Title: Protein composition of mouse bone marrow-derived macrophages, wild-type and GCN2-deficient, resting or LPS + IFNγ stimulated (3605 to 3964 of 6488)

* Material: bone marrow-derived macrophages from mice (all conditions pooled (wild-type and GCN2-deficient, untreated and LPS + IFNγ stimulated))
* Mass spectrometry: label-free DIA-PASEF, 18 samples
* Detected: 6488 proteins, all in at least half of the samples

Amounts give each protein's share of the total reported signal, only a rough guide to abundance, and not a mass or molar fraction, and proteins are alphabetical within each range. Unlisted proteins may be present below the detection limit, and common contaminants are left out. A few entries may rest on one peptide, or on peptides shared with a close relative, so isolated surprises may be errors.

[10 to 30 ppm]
* Aagab Alpha- and gamma-adaptin-binding protein p34
* Abcf3 ATP-binding cassette sub-family F member 3
* Abhd10 Palmitoyl-protein thioesterase ABHD10, mitochondrial
* Abhd4 (Lyso)-N-acylphosphatidylethanolamine lipase
* Acad12 Acyl-Coenzyme A dehydrogenase family, member 12
* Acss2 Acetyl-coenzyme A synthetase, cytoplasmic
* Actr10 Actin-related protein 10
* Actr1b Beta-centractin
* Ada Adenosine deaminase
* Adam15 Disintegrin and metalloproteinase domain-containing protein 15
* Add1 Alpha-adducin
* Afg3l1 Mitochondrial inner membrane m-AAA protease component AFG3L1
* Agpat2 1-acyl-sn-glycerol-3-phosphate acyltransferase beta
* Akap8 A-kinase anchor protein 8
* Aldh1a7/Aldh1a1 Aldehyde dehydrogenase, cytosolic 1
* Alkbh3 Alpha-ketoglutarate-dependent dioxygenase alkB homolog 3
* Alkbh6 Probable RNA/DNA demethylase ALKBH6
* Ankhd1 Ankyrin repeat and KH domain-containing 1
* Anks1a Ankyrin repeat and SAM domain-containing protein 1A
* Aph1a Gamma-secretase subunit APH-1A
* Apobec3 DNA dC->dU-editing enzyme APOBEC-3
* Arb2a Cotranscriptional regulator ARB2A
* Arg2 Arginase-2, mitochondrial
* Arhgap12 Rho GTPase-activating protein 12
* Arhgap24 Rho GTPase-activating protein 24
* Atf3 Cyclic AMP-dependent transcription factor ATF-3
* Atp2c1 Calcium-transporting ATPase type 2C member 1
* Atp5o ATP synthase subunit O, mitochondrial
* Aurkaip1 Small ribosomal subunit protein mS38
* B3gnt8 UDP-GlcNAc:betaGal beta-1,3-N-acetylglucosaminyltransferase 8
* Bad Bcl2-associated agonist of cell death
* Bcas2 Pre-mRNA-splicing factor SPF27
* Bfar Bifunctional apoptosis regulator
* Blnk B-cell linker protein
* Brd2 Bromodomain-containing protein 2
* C9orf72 Guanine nucleotide exchange factor C9orf72 homolog
* Carhsp1 Calcium-regulated heat stable protein 1
* Casp4 Caspase-4
* Casp6 Caspase-6
* Casp7 Caspase-7
* Casp9 Caspase-9
* Cd28 T-cell-specific surface glycoprotein CD28
* Cdc23 Cell division cycle protein 23 homolog
* Cdc40 Pre-mRNA-processing factor 17
* Cdk2ap1/Cdk2ap2 Cyclin-dependent kinase 2-associated protein 1
* Cers5 Ceramide synthase 5
* Cfap20 Cilia- and flagella-associated protein 20
* Chm Rab proteins geranylgeranyltransferase component A 1
* Ciao1 Probable cytosolic iron-sulfur protein assembly protein CIAO1
* Ciapin1 Anamorsin
* Clcc1 Chloride channel CLIC-like protein 1
* Clec10a C-type lectin domain family 10 member A
* Cln8 Protein CLN8
* Cnn3 Calponin-3
* Cog2 Conserved oligomeric Golgi complex subunit 2
* Commd1 COMM domain-containing protein 1
* Coq8b Atypical kinase COQ8B, mitochondrial
* Cpq Carboxypeptidase Q
* Crlf2 Cytokine receptor-like factor 2
* Crnkl1 Crooked neck-like protein 1
* Csad Cysteine sulfinic acid decarboxylase
* Csnk1d Casein kinase I isoform delta
* Cuedc1 CUE domain-containing protein 1
* Cutc Copper homeostasis protein cutC homolog
* Cwc22 Pre-mRNA-splicing factor CWC22 homolog
* Cwf19l1 CWF19-like protein 1
* Dars2 Aspartate--tRNA ligase, mitochondrial
* Daxx Death domain-associated protein 6
* Dcaf8 DDB1- and CUL4-associated factor 8
* Dcx Neuronal migration protein doublecortin
* Dda1 DET1- and DDB1-associated protein 1
* Ddah2 Putative hydrolase DDAH2
* Ddx27 Probable ATP-dependent RNA helicase DDX27
* Decr2 Peroxisomal 2,4-dienoyl-CoA reductase [(3E)-enoyl-CoA-producing]
* Derl2 Derlin-2
* Dhx30 ATP-dependent RNA helicase DHX30
* Dhx57 Putative ATP-dependent RNA helicase DHX57
* Dipk1a Divergent protein kinase domain 1A
* Dlg1 Disks large homolog 1
* Dmap1 DNA methyltransferase 1-associated protein 1
* Dnase1l1 Deoxyribonuclease-1-like 1
* Dock4 Dedicator of cytokinesis protein 4
* Dock5 Dedicator of cytokinesis protein 5
* Dscaml1 Cell adhesion molecule DSCAML1
* Dut Deoxyuridine 5'-triphosphate nucleotidohydrolase
* Edc3 Enhancer of mRNA-decapping protein 3
* Eef1akmt1 EEF1A lysine methyltransferase 1
* Eefsec Selenocysteine-specific elongation factor
* Eif4e3 Eukaryotic translation initiation factor 4E type 3
* Eif4ebp1 Eukaryotic translation initiation factor 4E-binding protein 1
* Eml3 Echinoderm microtubule-associated protein-like 3
* ENSEMBL:ENSBTAP00000024462
* ENSEMBL:ENSBTAP00000038329
* Ep300 Histone acetyltransferase p300
* Ergic2 Endoplasmic reticulum-Golgi intermediate compartment protein 2
* Ero1b ERO1-like protein beta
* Exosc2 Exosome complex component RRP4
* Exosc5 Exosome complex component RRP46
* Exosc6 Exosome complex component MTR3
* Exosc9 Exosome complex component RRP45
* Eya3 Eyes absent homolog
* Fam20b Glycosaminoglycan xylosylkinase
* Fbxo4 F-box only protein 4
* Fig4 Polyphosphoinositide phosphatase
* Fn3krp Ketosamine-3-kinase
* Fscn1 Fascin
* Ftsj3 pre-rRNA 2'-O-ribose RNA methyltransferase FTSJ3
* Fxn Frataxin, mitochondrial
* Gabpa GA-binding protein alpha chain
* Gadd45gip1 Large ribosomal subunit protein mL64
* Gcc2 GRIP and coiled-coil domain-containing protein 2
* Get1 Guided entry of tail-anchored proteins factor 1
* Gmpr GMP reductase 1
* Grsf1 G-rich sequence factor 1
* Gtf2h4 General transcription factor IIH subunit 4
* Guk1 Guanylate kinase
* H2-Q6 Class Ib MHC antigen Qa-2
* Hax1 HCLS1-associated protein X-1
* Hbs1l HBS1-like protein
* Hdac6 Protein deacetylase HDAC6
* Hdgfl2 Hepatoma-derived growth factor-related protein 2
* Heatr1 HEAT repeat-containing protein 1
* Heatr5a HEAT repeat-containing protein 5A
* Heatr5b HEAT repeat-containing protein 5B
* Hebp1 Heme-binding protein 1
* Hexim1 Protein HEXIM1
* Hint3 Adenosine 5'-monophosphoramidase HINT3
* Hmgn5 High mobility group nucleosome-binding domain-containing protein 5
* Homer1 Homer protein homolog 1
* Hps5 BLOC-2 complex member HPS5
* Hspa13 Heat shock 70 kDa protein 13
* Hvcn1 Voltage-gated hydrogen channel 1
* Iba57 Iron-sulfur cluster assembly factor IBA57, mitochondrial
* Ifi44 Interferon-induced protein 44
* Impact Protein IMPACT
* Ints11 Integrator complex subunit 11
* Iqsec2 IQ motif and SEC7 domain-containing protein 2
* Irf2bp1 Interferon regulatory factor 2-binding protein 1
* Isy1 Pre-mRNA-splicing factor ISY1 homolog
* Kdsr 3-ketodihydrosphingosine reductase
* Kifap3 Kinesin-associated protein 3
* Kifbp KIF-binding protein
* Krr1 KRR1 small subunit processome component homolog
* Kyat3 Kynurenine--oxoglutarate transaminase 3
* Lars2 Probable leucine--tRNA ligase, mitochondrial
* Lats1 Serine/threonine-protein kinase LATS1
* Ldlrap1 Low density lipoprotein receptor adapter protein 1
* Lemd3 Inner nuclear membrane protein Man1
* Letmd1 LETM1 domain-containing protein 1
* Lin7c Protein lin-7 homolog C
* Lmf1 Lipase maturation factor 1
* Lrch3 DISP complex protein LRCH3
* Lrrc8c Volume-regulated anion channel subunit LRRC8C
* Lsm1 U6 snRNA-associated Sm-like protein LSm1
* Lztfl1 Leucine zipper transcription factor-like protein 1
* Macrod1 ADP-ribose glycohydrolase MACROD1
* Maip1 m-AAA protease-interacting protein 1, mitochondrial
* Map4k4 Mitogen-activated protein kinase kinase kinase kinase 4
* Marchf5 E3 ubiquitin-protein ligase MARCHF5
* Matk Megakaryocyte-associated tyrosine-protein kinase
* Max Protein max
* Mcfd2 Multiple coagulation factor deficiency protein 2 homolog
* Mcmbp Mini-chromosome maintenance complex-binding protein
* Mecp2 Methyl-CpG-binding protein 2
* Mef2a Myocyte-specific enhancer factor 2A
* Mia3 Transport and Golgi organization protein 1 homolog
* Mib1 E3 ubiquitin-protein ligase MIB1
* Micos10 MICOS complex subunit Mic10
* Micu2 Calcium uptake protein 2, mitochondrial
* Mrpl18 Large ribosomal subunit protein uL18m
* Mrpl23 Large ribosomal subunit protein uL23m
* Mrpl43 39S ribosomal protein L43, mitochondrial
* Mrpl46 Large ribosomal subunit protein mL46
* Mrpl50 Large ribosomal subunit protein mL50
* Mrpl58 Large ribosomal subunit protein mL62
* Mrps15 Small ribosomal subunit protein uS15m
* Mrtfb Myocardin-related transcription factor B
* Msh2 DNA mismatch repair protein Msh2
* Mthfd2 Bifunctional methylenetetrahydrofolate dehydrogenase/cyclohydrolase, mitochondrial
* Mthfr Methylenetetrahydrofolate reductase (NADPH)
* Mtmr10 Myotubularin-related protein 10
* Mtmr3 Phosphatidylinositol-3,5-bisphosphate 3-phosphatase MTMR3
* Mtnd1 NADH-ubiquinone oxidoreductase chain 1
* Mtnd5 NADH-ubiquinone oxidoreductase chain 5
* Mtpap Poly(A) RNA polymerase, mitochondrial
* Naa12 N(alpha)-acetyltransferase 12, NatA catalytic subunit
* Naa35 N-alpha-acetyltransferase 35, NatC auxiliary subunit
* Nbeal2 Neurobeachin-like protein 2
* Ncapd2 Condensin complex subunit 1
* Nck2 Cytoplasmic protein NCK2
* Ndufaf2 NADH dehydrogenase [ubiquinone] 1 alpha subcomplex assembly factor 2
* Ndufaf4 NADH dehydrogenase [ubiquinone] 1 alpha subcomplex assembly factor 4
* Nfatc1 Nuclear factor of activated T-cells c1 isoform IA-IXL
* Nfatc2 Nuclear factor of activated T-cells, cytoplasmic 2
* Nfxl1 Nuclear transcription factor, X-box-binding-like 1
* Nfyc Nuclear transcription factor Y subunit gamma
* Nhp2 H/ACA ribonucleoprotein complex subunit 2
* Nip7 60S ribosome subunit biogenesis protein NIP7 homolog
* Nktr NK-tumor recognition protein
* Nosip Nitric oxide synthase-interacting protein
* Npm3 Nucleoplasmin-3
* Nr3c1 Glucocorticoid receptor
* Nucks1 Nuclear ubiquitous casein and cyclin-dependent kinase substrate 1
* Nudt3 Diphosphoinositol polyphosphate phosphohydrolase 1
* Nufip2 FMR1-interacting protein NUFIP2
* Nup37 Nucleoporin Nup37
* Nup43 Nucleoporin Nup43
* Nxf1 Nuclear RNA export factor 1
* Opa3 Optic atrophy 3 protein homolog
* Pabpc2 Polyadenylate-binding protein
* Pam16 Mitochondrial import inner membrane translocase subunit TIM16
* Papola Poly(A) polymerase alpha
* Pdlim4 PDZ and LIM domain protein 4
* Pdpk1 3-phosphoinositide-dependent protein kinase 1
* Pdpr Pyruvate dehydrogenase phosphatase regulatory subunit, mitochondrial
* Pfkfb4 6-phosphofructo-2-kinase/fructose-2,6-bisphosphatase 4
* Phf3 PHD finger protein 3
* Phka2 Phosphorylase b kinase regulatory subunit alpha, liver isoform
* Phkb Phosphorylase b kinase regulatory subunit beta
* Pign GPI ethanolamine phosphate transferase 1
* Pik3r5 Phosphoinositide 3-kinase regulatory subunit 5
* Pikfyve 1-phosphatidylinositol 3-phosphate 5-kinase
* Pip4p1 Type 1 phosphatidylinositol 4,5-bisphosphate 4-phosphatase
* Pitpnm1 Membrane-associated phosphatidylinositol transfer protein 1
* Pld2 Phospholipase D2
* Plin2 Perilipin-2
* Plxnc1 Plexin-C1
* Pmvk Phosphomevalonate kinase
* Pnpla6 Patatin-like phospholipase domain-containing protein 6
* Pnpla7 Patatin-like phospholipase domain-containing protein 7
* Pnpo Pyridoxine-5'-phosphate oxidase
* Pola2 DNA polymerase alpha subunit B
* Pold2 DNA polymerase delta subunit 2
* Polr1c DNA-directed RNA polymerases I and III subunit RPAC1
* Pop1 Processing of 1, ribonuclease P/MRP family, (S. cerevisiae)
* Ppie Peptidyl-prolyl cis-trans isomerase E
* Ppp1r10 Serine/threonine-protein phosphatase 1 regulatory subunit 10
* Prkci Protein kinase C iota type
* Prkra Interferon-inducible double-stranded RNA-dependent protein kinase activator A
* Psmg1 Proteasome assembly chaperone 1
* Ptpn12 Tyrosine-protein phosphatase non-receptor type 12
* Ptpn2 Tyrosine-protein phosphatase non-receptor type 2
* Pus1 Pseudouridylate synthase 1 homolog
* Pvr Poliovirus receptor
* Q6PIU9 Uncharacterized protein FLJ45252 homolog
* Rab24 Ras-related protein Rab-24
* Rab3a Ras-related protein Rab-3A
* Rab4a Ras-related protein Rab-4A
* Rai14 Ankycorbin
* Ralgapb Ral GTPase-activating protein subunit beta
* Rassf1 Ras association domain-containing protein 1
* Rbm15 RNA-binding protein 15
* Rbm5 RNA-binding protein 5
* Rcsd1 CapZ-interacting protein
* Rgl2 Ral guanine nucleotide dissociation stimulator-like 2
* Rgs14 Regulator of G-protein signaling 14
* Rgs19 Regulator of G-protein signaling 19
* Rhot2 Mitochondrial Rho GTPase 2
* Riox2 Ribosomal oxygenase 2
* Rmdn1 Regulator of microtubule dynamics protein 1
* Rnf31 E3 ubiquitin-protein ligase RNF31
* Rpap1 RNA polymerase II-associated protein 1
* Rprd2 Regulation of nuclear pre-mRNA domain-containing protein 2
* Rps27a Ubiquitin-ribosomal protein eS31 fusion protein
* Rps6ka1 Ribosomal protein S6 kinase
* Rps6ka4 Ribosomal protein S6 kinase alpha-4
* Rrp12 RRP12-like protein
* Rrp1b Ribosomal RNA processing protein 1 homolog B
* Rrp9 U3 small nucleolar RNA-interacting protein 2
* Rrs1 Ribosome biogenesis regulatory protein homolog
* Rwdd4 RWD domain-containing protein 4
* Saal1 Protein SAAL1
* Sars2 Serine--tRNA ligase, mitochondrial
* Scamp4 Secretory carrier-associated membrane protein 4
* Scarb1 Scavenger receptor class B member 1
* Sccpdh Saccharopine dehydrogenase-like oxidoreductase
* Sco2 Protein SCO2 homolog, mitochondrial
* Sdf2 Stromal cell-derived factor 2
* Sdhaf4 Succinate dehydrogenase assembly factor 4, mitochondrial
* Selplg P-selectin glycoprotein ligand 1
* Serpine2 Glia-derived nexin
* Sh3bp2 SH3 domain-binding protein 2
* Skic2 Superkiller complex protein 2
* Skic3 Superkiller complex protein 3
* Slc16a1 Monocarboxylate transporter 1
* Slc39a11 Zinc transporter ZIP11
* Slc44a1 Choline transporter-like protein 1
* Slc9a6 Sodium/hydrogen exchanger 6
* Slfn9 Schlafen family member 9
* Smad2 Mothers against decapentaplegic homolog 2
* Smarca2 SWI/SNF-related matrix-associated actin-dependent regulator of chromatin subfamily A member 2
* Smpdl3b Acid sphingomyelinase-like phosphodiesterase 3b
* Smyd5 Protein-lysine N-trimethyltransferase SMYD5
* Snx24 Sorting nexin-24
* Spart Spartin
* Spns1 Protein spinster homolog 1
* Srp19 Signal recognition particle 19 kDa protein
* Stard3 StAR-related lipid transfer protein 3
* Stx5 Syntaxin-5
* Sumf1 Formylglycine-generating enzyme
* Sumo2 Small ubiquitin-related modifier 2
* Sun1 SUN domain-containing protein 1
* Supv3l1 ATP-dependent RNA helicase SUPV3L1, mitochondrial
* Surf6 Surfeit locus protein 6
* Syne1 Nesprin-1
* Syne3 Nesprin-3
* Syp Synaptophysin
* Tax1bp3 Tax1-binding protein 3
* Tbc1d1 TBC1 domain family member 1
* Tbc1d24 TBC1 domain family member 24
* Tbc1d7 TBC1 domain family member 7
* Tbce Tubulin-specific chaperone E
* Tbcel Tubulin-specific chaperone cofactor E-like protein
* Tep1 Telomerase protein component 1
* Tgoln1/Tgoln2 Trans-Golgi network integral membrane protein 1
* Them6 Protein THEM6
* Thoc7 THO complex subunit 7 homolog
* Thyn1 Thymocyte nuclear protein 1
* Timm10 Mitochondrial import inner membrane translocase subunit Tim10
* Timm8a1 Mitochondrial import inner membrane translocase subunit Tim8 A
* Tm9sf1 Transmembrane 9 superfamily member 1
* Tma16 Translation machinery-associated protein 16
* Tmed1 Transmembrane emp24 domain-containing protein 1
* Tmem192 Transmembrane protein 192
* Tmem38b Trimeric intracellular cation channel type B
* Tmem65 Transmembrane protein 65
* Tmem97 Sigma intracellular receptor 2
* Tpcn2 Two pore channel protein 2
* Tpm2 Tropomyosin beta chain
* Traf1 TNF receptor-associated factor 1
* Trappc14 Trafficking protein particle complex subunit 14
* Trim34a E3 ubiquitin-protein ligase TRIM34A
* Trip4 Activating signal cointegrator 1
* Trmt1l tRNA (guanine(27)-N(2))-dimethyltransferase
* Ubap1 Ubiquitin-associated protein 1
* Ube2b Ubiquitin-conjugating enzyme E2 B
* Ubl3 Ubiquitin-like protein 3
* Ubl7 Ubiquitin-like protein 7
* Ublcp1 Ubiquitin-like domain-containing CTD phosphatase 1
* Ubxn6 UBX domain-containing protein 6
* Unc119b Protein unc-119 homolog B
* Usb1 U6 snRNA phosphodiesterase 1
* Utp18 U3 small nucleolar RNA-associated protein 18 homolog
* Uvrag UV radiation resistance-associated protein
* Vps13a Intermembrane lipid transfer protein VPS13A
* Vps8 Vacuolar protein sorting-associated protein 8 homolog
* Wasl Actin nucleation-promoting factor WASL
* Wbp11 WW domain-binding protein 11
* Wdr44 WD repeat-containing protein 44
* Wdr45b WD repeat domain phosphoinositide-interacting protein 3
* Wdr6 tRNA (34-2'-O)-methyltransferase regulator WDR6
* Wipi2 WD repeat domain phosphoinositide-interacting protein 2
* Xab2 Pre-mRNA-splicing factor SYF1
* Ypel5 Protein yippee-like 5
* Ythdf1 YTH domain-containing family protein 1
* Yy1 Transcriptional repressor protein YY1
* Zbtb7a Zinc finger and BTB domain-containing protein 7A
* Zc3h11a Zinc finger CCCH domain-containing protein 11A
* Zmiz1 Zinc finger MIZ domain-containing protein 1
* Zranb2 Zinc finger Ran-binding domain-containing protein 2